MTG2 GTPase MTG2, mitochondrial in Saccharomyces cerevisiae [P38860]

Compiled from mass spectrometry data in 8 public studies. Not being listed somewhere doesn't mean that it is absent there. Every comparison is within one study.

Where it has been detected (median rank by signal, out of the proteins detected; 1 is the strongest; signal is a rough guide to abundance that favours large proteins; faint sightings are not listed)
cultured cells — rank 2800 of 4200 (2 studies, 2500 to 3000)

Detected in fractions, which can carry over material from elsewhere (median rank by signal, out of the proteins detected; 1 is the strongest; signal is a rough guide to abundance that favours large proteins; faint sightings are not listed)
cultured cells, mitochondria — rank 760 of 2800 (1 study)

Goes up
oleate vs glucose as carbon source — whole cells of Saccharomyces cerevisiae strain BY4741 — 1.6× (n=4)

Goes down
rrp6 deletion vs wild type, both naive — Saccharomyces cerevisiae BY4741 rrp6 deletion cells vs Saccharomyces cerevisiae BY4741 wild-type cells — 1.9× (n=4)
8 mM DTT (2 h) vs untreated — whole-cell homogenate of Saccharomyces cerevisiae (strain SSY122) cells grown in SCD medium — quantified only in untreated (n=3)
2 ug/ml tunicamycin (3 h) vs untreated — whole-cell homogenate of Saccharomyces cerevisiae (strain SSY122) cells grown in SCD medium — quantified only in untreated (n=3)
37 °C vs 23 °C in wild type — mitochondria isolated from Saccharomyces cerevisiae YPH499 cells — 2.1× (n=4)

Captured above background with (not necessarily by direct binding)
His-Hsc82 pull-down vs untagged strain pull-down — cobalt-affinity pull-downs from UV-irradiated Saccharomyces cerevisiae W303 cells — 2.7× (n=3)
DestniID-Odc1 proximity labeling vs empty-vector control — streptavidin pull-downs of desthiobiotin-labeled proteins from Saccharomyces cerevisiae cells — quantified only in DestniID-Odc1 (n=3)